**Junctional adhesion molecule 2 (JAM2), Macaca fascicularis**

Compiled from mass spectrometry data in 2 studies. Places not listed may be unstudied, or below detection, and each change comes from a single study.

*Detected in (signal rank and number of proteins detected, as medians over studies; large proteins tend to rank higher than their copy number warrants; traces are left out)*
spinal cord — rank 2000 of 5200 (1 study)
cerebral cortex — rank 2500 of 5300 (1 study)

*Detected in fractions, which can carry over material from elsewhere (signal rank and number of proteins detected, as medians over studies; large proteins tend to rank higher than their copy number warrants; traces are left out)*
cerebral cortex, synaptosomes — rank 1500 of 7900 (1 study)